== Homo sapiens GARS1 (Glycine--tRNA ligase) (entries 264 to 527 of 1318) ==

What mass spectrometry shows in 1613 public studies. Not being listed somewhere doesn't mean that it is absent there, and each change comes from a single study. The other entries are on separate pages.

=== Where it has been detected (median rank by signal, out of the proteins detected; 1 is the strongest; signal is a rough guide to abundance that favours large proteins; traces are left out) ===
- NCI-H838 cells — no. 280 of 3100 (1 study)
- patient-derived glioblastoma cells — no. 320 of 4100 (1 study)
- testicular peritubular cells — no. 260 of 2600 (2 studies, 190 to 320)
- BE(2)-C cells — no. 380 of 5400 (2 studies, 290 to 460)
- A549 cells (Homo sapiens with Influenza B virus) — no. 370 of 5300 (1 study)
- MDA-MB-231 cells — no. 330 of 4100 (40 studies, middle half 190 to 460)
- A431 cells — no. 400 of 6200 (4 studies, 260 to 5000)
- brain microvascular endothelial cells — no. 380 of 5300 (3 studies, 360 to 610)
- Jurkat cells — no. 340 of 4400 (19 studies, middle half 320 to 470)
- H226 cells — no. 290 of 3100 (1 study)
- pancreatic duct-like organoids — no. 340 of 4200 (1 study)
- Caco-2 cells (Homo sapiens with Severe acute respiratory syndrome coronavirus 2) — no. 370 of 5100 (4 studies, 270 to 470)
- iPSC-derived neuronal cells — no. 450 of 7600 (1 study)
- LM3 cells — no. 380 of 5300 (1 study)
- SK-N-SH cells (Homo sapiens with Severe acute respiratory syndrome coronavirus 2) — no. 350 of 4600 (1 study)
- SK-MEL-239 cells — no. 350 of 4700 (1 study)
- A549 cells (Homo sapiens with Human adenovirus C serotype 5) — no. 390 of 5600 (1 study)
- dermal fibroblasts — no. 380 of 5300 (10 studies, middle half 280 to 670)
- B-ALL cells — no. 220 of 1800 (1 study)
- HPNE cells — no. 370 of 4900 (1 study)
- iPS cells — no. 300 of 3400 (5 studies, 170 to 450)
- ovarian clear cell carcinoma cells — no. 410 of 6100 (1 study)
- HPAC cells — no. 260 of 2400 (3 studies, 130 to 450)
- Calu-3 cells — no. 450 of 7400 (2 studies, 270 to 630)
- diffuse intrinsic pontine glioma cells — no. 270 of 2600 (1 study)
- iPSC-derived myoblasts — no. 400 of 5700 (1 study)
- gingival fibroblasts (Homo sapiens with Human alphaherpesvirus 1) — no. 380 of 5200 (1 study)
- tumor pericytes — no. 400 of 5600 (1 study)
- A431/CCKBR cells — no. 310 of 3500 (1 study)
- ECRF24 cells — no. 300 of 3300 (1 study)
- RPE1 cells — no. 290 of 3000 (5 studies, 63 to 390)
- adipose-derived stem cells — no. 300 of 3100 (1 study)
- RERF-LC-KJ cells — no. 300 of 3300 (1 study)
- KG-1a cells — no. 410 of 6000 (1 study)
- THP-1 cells (Homo sapiens with Mycobacterium marinum) — no. 300 of 3100 (1 study)
- Hs 766T cells — no. 260 of 2400 (2 studies, 230 to 300)
- ACHN cells — no. 310 of 3400 (1 study)
- A549-ACE2 cells — no. 400 of 5700 (3 studies, 230 to 970)
- SK-N-BE(2) cells (Homo sapiens with Human alphaherpesvirus 3) — no. 400 of 5600 (1 study)
- astrocytes — no. 340 of 4000 (3 studies, 320 to 480)
- OCI-AML2 cells — no. 390 of 5200 (2 studies, 270 to 520)
- JSQ-3 cells — no. 310 of 3300 (1 study)
- bone marrow plasma cells — no. 380 of 4900 (2 studies, 370 to 400)
- Patu-T cells — no. 290 of 2800 (1 study)
- myospheres — no. 270 of 2500 (1 study)
- iPSC-derived cortical neurons — no. 410 of 5500 (2 studies, 130 to 680)
- lymphoma cell lines — no. 530 of 9100 (1 study)
- enteroids — no. 440 of 6300 (1 study)
- lung microvascular endothelial cells — no. 380 of 4600 (1 study)
- A549-ACE2 cells (Homo sapiens with Severe acute respiratory syndrome coronavirus 2) — no. 420 of 5700 (3 studies, 180 to 1000)
- IMR-90 cells — no. 480 of 7500 (1 study)
- NB4 cells — no. 390 of 4900 (2 studies, 370 to 410)
- MM6 cells — no. 430 of 5900 (1 study)
- T-ALL cells — no. 390 of 4800 (2 studies, 230 to 550)
- SKM-1 cells — no. 440 of 6000 (1 study)
- pancreatic cancer cells — no. 450 of 6300 (3 studies, 380 to 800)
- iPSC-derived neural cells — no. 520 of 8300 (1 study)
- UM-UC-3 cells — no. 360 of 4100 (2 studies, 240 to 490)
- U251 cells — no. 420 of 5400 (3 studies, 370 to 570)
- SH-SY5Y cells — no. 480 of 7100 (16 studies, middle half 320 to 620)
- Huh-7 Lunet cells — no. 300 of 2700 (1 study)
- limbal epithelial stem cells — no. 360 of 4100 (1 study)
- HAP1 cells — no. 480 of 7000 (12 studies, middle half 290 to 590)
- HUVEC — no. 440 of 6000 (7 studies, 210 to 800)
- colon cancer cells — no. 450 of 6100 (1 study)
- SK-BR-3 cells — no. 430 of 5600 (3 studies, 350 to 1300)
- OMM2.3 cells — no. 330 of 3300 (1 study)
- iPSC-derived neurons — no. 480 of 6800 (6 studies, 180 to 560)
- OCI-AML5 cells — no. 450 of 5900 (1 study)
- brown adipocytes — no. 320 of 3100 (1 study)
- WaGa cells (Homo sapiens with Merkel cell polyomavirus) — no. 380 of 4200 (1 study)
- hESC-derived organoids — no. 500 of 7200 (1 study)
- ES-2 cells — no. 420 of 4800 (1 study)
- EOL-1 cells — no. 460 of 5900 (1 study)
- HEK293T cells — no. 410 of 4700 (50 studies, middle half 320 to 560)
- CCRF-CEM cells — no. 360 of 3600 (1 study)
- T47D cells — no. 390 of 4300 (8 studies, middle half 270 to 560)
- induced neurons — no. 460 of 5900 (5 studies, 85 to 520)
- PEER cells — no. 350 of 3400 (1 study)
- BT-474 cells — no. 460 of 5800 (4 studies, 100 to 470)
- LN-18 cells — no. 290 of 2300 (1 study)
- MV4-11 cells — no. 480 of 6300 (6 studies, 260 to 780)
- endothelial cells — no. 310 of 2700 (2 studies, 120 to 500)
- PL45 cells — no. 300 of 2500 (1 study)
- colorectal cancer organoids — no. 410 of 4600 (4 studies, 230 to 620)
- aortic endothelial cells — no. 480 of 6100 (2 studies, 340 to 620)
- keratinocytes — no. 390 of 4100 (6 studies, 350 to 750)
- HT-29 cells — no. 520 of 7100 (6 studies, 340 to 1400)
- PANC-1 and stellate cell co-culture — no. 290 of 2200 (1 study)
- DU145 cells — no. 480 of 6200 (2 studies, 410 to 560)
- ERα-CALUX cells — no. 420 of 4700 (1 study)
- HUVEC-CS cells — no. 480 of 5900 (1 study)
- liver endothelial cells — no. 570 of 8400 (1 study)
- Mono-Mac-6 cells — no. 480 of 6000 (1 study)
- hTERT-BJ-5ta fibroblasts — no. 300 of 2300 (1 study)
- A375R cells — no. 470 of 5600 (1 study)
- pancreatic β-like cell spheroids — no. 300 of 2400 (1 study)
- SUIT-2 cells — no. 300 of 2300 (2 studies, 260 to 340)
- HCCLM3 cells — no. 480 of 5800 (1 study)
- paraganglioma — no. 370 of 3500 (1 study)
- A549 cells (Homo sapiens with Influenza A virus) — no. 530 of 7100 (4 studies, 290 to 840)
- BT12 cells — no. 300 of 2400 (1 study)
- liver sinusoidal endothelial cells — no. 520 of 6800 (1 study)
- ML-2 cells — no. 480 of 5800 (1 study)
- OVCAR-8 cells — no. 500 of 6000 (3 studies, 280 to 880)
- brain endothelial cells — no. 590 of 8500 (1 study)
- TT cells — no. 580 of 8100 (1 study)
- prostate cancer organoids — no. 540 of 7100 (1 study)
- melanoma — no. 550 of 7300 (3 studies, 510 to 1500)
- Huh1 cells — no. 500 of 5900 (2 studies, 280 to 710)
- LS174T cells — no. 450 of 4700 (2 studies, 340 to 550)
- hTERT RPE-1 cells — no. 550 of 7100 (3 studies, 310 to 560)
- HEK293T cells (Homo sapiens with Severe acute respiratory syndrome coronavirus 2) — no. 470 of 5200 (1 study)
- HK-2 cells (Homo sapiens with Severe acute respiratory syndrome coronavirus 2) — no. 430 of 4300 (1 study)
- astrocytes (Homo sapiens with Severe acute respiratory syndrome coronavirus 2) — no. 490 of 5600 (1 study)
- TEX cells — no. 540 of 6800 (1 study)
- 22Rv1 cells — no. 470 of 5100 (9 studies, middle half 270 to 590)
- MOLT-16 cells — no. 380 of 3400 (1 study)
- lung endothelial cells — no. 610 of 8500 (1 study)
- THP-1 cells — no. 440 of 4400 (19 studies, middle half 320 to 560)
- podocytes — no. 340 of 2700 (2 studies)
- MDA-MB-415 cells — no. 420 of 4000 (1 study)
- tumor — no. 520 of 6200 (1 study)
- activated CD4+ T cells — no. 390 of 3400 (1 study)
- A549 cells (Homo sapiens with Severe acute respiratory syndrome coronavirus 2) — no. 420 of 4100 (4 studies, 210 to 650)
- blood outgrowth endothelial cells — no. 610 of 8300 (1 study)
- Caco-2 cells — no. 450 of 4500 (7 studies, 370 to 1300)
- entorhinal cortex — no. 460 of 4800 (1 study)
- MO3.13 cells — no. 290 of 1800 (4 studies, 170 to 830)
- trophectoderm stem cells — no. 370 of 3000 (1 study)
- THP-1 macrophages — no. 380 of 3200 (11 studies, middle half 310 to 540)
- HT-1080 cells — no. 470 of 5000 (5 studies, 180 to 610)
- SK-N-SH cells (Homo sapiens with West Nile virus) — no. 380 of 3200 (1 study)
- epidermis — no. 290 of 1900 (3 studies, 280 to 1800)
- synovial fibroblasts — no. 430 of 4100 (2 studies, 260 to 600)
- iPSC-derived cardiomyocyte differentiation culture — no. 450 of 4400 (1 study)
- cholangiocytes — no. 590 of 7500 (1 study)
- A549 cells — no. 540 of 6100 (32 studies, middle half 350 to 680)
- BeWo b30 cells — no. 440 of 4000 (1 study)
- HEK293 Flp-In cells — no. 630 of 8400 (1 study)
- OCI-AML3 cells — no. 460 of 4300 (3 studies, 270 to 660)
- BT-20 cells — no. 540 of 6000 (2 studies, 510 to 570)
- epidermis of skin equivalent — no. 420 of 3700 (1 study)
- H1792 cells — no. 380 of 2900 (1 study)
- HL-60 cells — no. 470 of 4600 (6 studies, 100 to 1000)
- AMO-1 cells — no. 440 of 3900 (2 studies, 300 to 580)
- Ishikawa cells — no. 510 of 5400 (2 studies, 180 to 840)
- IGROV1 cells — no. 500 of 5200 (1 study)
- pancreas — no. 420 of 3600 (6 studies, 280 to 2100)
- SF188 cells — no. 370 of 2800 (1 study)
- glioblastoma — no. 400 of 3200 (7 studies, 150 to 770)
- HFF cells infected with parasites (Toxoplasma gondii with Homo sapiens) — no. 450 of 4000 (1 study)
- kidney endothelial cells — no. 660 of 8500 (1 study)
- SK-N-BE(2)-C cells — no. 490 of 4700 (1 study)
- SNU-387 cells — no. 570 of 6300 (2 studies, 540 to 600)
- embryoid bodies — no. 610 of 7200 (1 study)
- NCM460 cells — no. 260 of 1300 (1 study)
- umbilical vein endothelial cells — no. 460 of 4100 (6 studies, 170 to 850)
- jejunal enteroids — no. 590 of 6700 (1 study)
- articular chondrocytes — no. 460 of 4000 (2 studies, 190 to 720)
- premotor cortex — no. 440 of 3700 (1 study)
- PNT1A cells — no. 530 of 5300 (1 study)
- RS4;11 cells — no. 560 of 5800 (1 study)
- urothelial tumor cells — no. 450 of 3700 (1 study)
- LOUCY cells — no. 440 of 3600 (1 study)
- KM12 cells — no. 540 of 5500 (2 studies, 140 to 950)
- LN-229 cells — no. 390 of 2900 (1 study)
- SK-N-SH cells (Homo sapiens with Japanese encephalitis virus) — no. 420 of 3200 (1 study)
- CD8+ CAR-T cells — no. 590 of 6400 (1 study)
- AC16 cells — no. 590 of 6500 (2 studies, 500 to 690)
- coronary artery endothelial cells — no. 460 of 3900 (4 studies, 220 to 590)
- C3A cells — no. 430 of 3400 (1 study)
- NCI-H2030 cells — no. 550 of 5600 (2 studies, 370 to 740)
- OVSAHO cells — no. 520 of 5000 (1 study)
- CD4+ T cells — no. 530 of 5200 (4 studies, 520 to 1200)
- Huh7 cells — no. 600 of 6500 (14 studies, middle half 280 to 890)
- SK-MEL-2 cells — no. 600 of 6600 (1 study)
- neural stem cells — no. 680 of 8400 (2 studies, 550 to 810)
- Expi293F cells — no. 440 of 3400 (1 study)
- pancreatic tumor stroma — no. 330 of 1900 (1 study)
- H441 cells — no. 650 of 7600 (3 studies, 470 to 1100)
- 143B cells — no. 500 of 4500 (1 study)
- KGN cells — no. 480 of 4100 (3 studies, 230 to 550)
- A1847 cells — no. 500 of 4400 (1 study)
- 451Lu cells — no. 470 of 4000 (1 study)
- cortical neurons — no. 350 of 2200 (1 study)
- HepG2 cells — no. 570 of 5700 (20 studies, middle half 420 to 730)
- P12-ICHIKAWA cells — no. 440 of 3300 (1 study)
- NIH:OVCAR-3 cells — no. 530 of 4900 (1 study)
- hippocampal graft (Homo sapiens with Mus musculus) — no. 670 of 7600 (1 study)
- MOLM-13 cells — no. 530 of 4800 (4 studies, 320 to 590)
- PC-3 and PC-3M cells — no. 390 of 2600 (1 study)
- cultured adipocytes — no. 600 of 6000 (1 study)
- T24 cells — no. 580 of 5700 (3 studies, 270 to 730)
- skin organoid epidermis — no. 650 of 7100 (1 study)
- RCC4 cells — no. 620 of 6300 (1 study)
- NLF cells — no. 460 of 3600 (1 study)
- Huh7 xenograft tumor (Homo sapiens with Mus musculus) — no. 510 of 4400 (1 study)
- cardiac endothelial cells — no. 710 of 8400 (1 study)
- pancreatic tumor epithelium — no. 440 of 3200 (1 study)
- CD34+ hematopoietic stem/progenitor cells — no. 650 of 7000 (1 study)
- iPSC-derived podocytes — no. 460 of 3400 (1 study)
- endothelial colony forming cells — no. 720 of 8300 (1 study)
- medulloblastoma — no. 690 of 7700 (2 studies, 610 to 770)
- SUM159PT cells — no. 590 of 5600 (6 studies, 230 to 760)
- intrahepatic cholangiocarcinoma cell lines — no. 410 of 2700 (1 study)
- hematopoietic stem cells — no. 470 of 3500 (1 study)
- Flp-In 293 cells — no. 700 of 7700 (1 study)
- HPB-ALL cells — no. 450 of 3200 (1 study)
- iPSC-derived midbrain dopaminergic neurons — no. 660 of 6800 (2 studies, 260 to 1000)
- cartilage chondrocytes — no. 440 of 3100 (1 study)
- C1R cells — no. 380 of 2200 (1 study)
- Caki-1 cells — no. 380 of 2200 (3 studies, 120 to 400)
- OECM-1 cells — no. 660 of 6700 (1 study)
- HEK293 cells — no. 590 of 5300 (52 studies, middle half 470 to 750)
- PeTa cells — no. 490 of 3700 (1 study)
- HCC1937 cells — no. 520 of 4100 (1 study)
- HPAF-II cells — no. 420 of 2700 (3 studies, 380 to 450)
- SK-N-SH cells — no. 470 of 3300 (1 study)
- ALL-SIL cells — no. 460 of 3300 (1 study)
- ovarian tumor — no. 700 of 7300 (3 studies, 610 to 950)
- iPSC-derived cardiomyocytes — no. 550 of 4600 (8 studies, middle half 470 to 840)
- cerebral organoids — no. 600 of 5400 (9 studies, middle half 300 to 770)
- HSMM-C3 cells — no. 530 of 4100 (1 study)
- KARPAS-45 cells — no. 480 of 3400 (1 study)
- blood platelets — no. 420 of 2600 (4 studies, 260 to 550)
- HFE cells — no. 340 of 1700 (1 study)
- pancreatic tumor — no. 590 of 5100 (4 studies, 430 to 840)
- SU.86.86 cells — no. 740 of 7900 (1 study)
- H9 embryonic stem cells — no. 560 of 4600 (1 study)
- H460 cells — no. 580 of 4800 (2 studies, 230 to 930)
- RMG-1 cells — no. 420 of 2500 (1 study)
- iPSC-derived cardioids — no. 570 of 4600 (1 study)
- epidermal keratinocytes — no. 460 of 2900 (3 studies, 280 to 1900)
- exocrine pancreas — no. 640 of 5800 (2 studies, 590 to 690)
- MCF10A cells — no. 500 of 3400 (11 studies, middle half 380 to 770)
- lens — no. 250 of 880 (2 studies, 250 to 260)
- MCF7 cells — no. 540 of 4100 (36 studies, middle half 420 to 760)
- HPDE cells — no. 430 of 2500 (1 study)
- colorectal tumor — no. 540 of 4000 (5 studies, 440 to 1300)
- RPTEC/TERT1 cells — no. 490 of 3300 (2 studies, 370 to 620)
- pluripotent stem cells — no. 640 of 5600 (1 study)
- glioma stem cells — no. 720 of 7000 (3 studies, 430 to 790)
- glioblastoma stem cells — no. 460 of 2900 (2 studies, 310 to 620)
- stem cell-derived cardiomyocyte aggregates — no. 540 of 4000 (1 study)
- neuroblastoma cells — no. 340 of 1600 (3 studies, 260 to 500)
- brainstem organoids — no. 470 of 3000 (1 study)
- Capan-2 cells — no. 420 of 2400 (3 studies, 240 to 450)
- CA1 region of hippocampus — no. 630 of 5300 (1 study)
- NT2 cells — no. 670 of 6100 (2 studies, 560 to 780)
- hepatic progenitor cells — no. 500 of 3400 (1 study)
- medulloblastoma tumor — no. 800 of 8300 (1 study)
- ovarian carcinoma — no. 580 of 4400 (1 study)
- retinal pigment epithelium — no. 740 of 7100 (1 study)
- hCMEC/D3 cells — no. 660 of 5500 (2 studies, 610 to 700)
- H1299 cells — no. 760 of 7300 (3 studies, 490 to 810)
- EA.hy926 cells — no. 790 of 7900 (2 studies, 740 to 840)
- HaCaT cells — no. 430 of 2300 (10 studies, middle half 310 to 590)
- mature monocyte-derived dendritic cells — no. 550 of 3800 (1 study)
- platelets — no. 500 of 3100 (7 studies, 100 to 750)
- low-density neutrophils — no. 520 of 3200 (1 study)
- myotubes — no. 460 of 2500 (3 studies, 200 to 840)
- perirhinal cortex — no. 640 of 4900 (1 study)
- kidney tubulointerstitium — no. 750 of 6800 (1 study)